NDUFA8 (NADH dehydrogenase [ubiquinone] 1 alpha subcomplex subunit 8) in Cavia porcellus [H0W703]

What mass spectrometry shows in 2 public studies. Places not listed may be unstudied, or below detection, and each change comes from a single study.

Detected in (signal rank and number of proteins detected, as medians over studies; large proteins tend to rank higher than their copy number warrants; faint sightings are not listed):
retina: no. 1200 of 6600 (1 study)
sclera: no. 1900 of 6100 (1 study)
choroid: no. 2100 of 6700 (1 study)

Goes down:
aortic constriction plus isoproterenol heart failure vs sham control — left ventricle free wall of guinea pig hearts — 1.4-fold (n=4)